# Felis catus DECR1 – 2,4-dienoyl-CoA reductase 1

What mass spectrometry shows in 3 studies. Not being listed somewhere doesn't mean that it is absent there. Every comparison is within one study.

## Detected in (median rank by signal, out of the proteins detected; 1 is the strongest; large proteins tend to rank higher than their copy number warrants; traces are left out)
* oocytes  rank 220 of 3200 (1 study)
* heart  rank 120 of 530 (1 study)
* skeletal muscle  rank 600 of 2100 (1 study)
* connective tissue  rank 620 of 1800 (1 study)